== Long-chain-fatty-acid--CoA ligase ACSBG2 (Acsbg2), Rattus norvegicus ==

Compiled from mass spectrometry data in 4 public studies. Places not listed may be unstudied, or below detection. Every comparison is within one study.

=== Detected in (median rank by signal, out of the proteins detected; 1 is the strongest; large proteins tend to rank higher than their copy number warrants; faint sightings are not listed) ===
- cerebral cortex — rank 960 of 3900 (1 study)
- testis — rank 1600 of 2900 (3 studies, 590 to 1700)

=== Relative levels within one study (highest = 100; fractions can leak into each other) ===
- testis 100

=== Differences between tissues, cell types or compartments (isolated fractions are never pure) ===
- testis vs kidney [Rattus norvegicus]: quantified only in testis (n=4)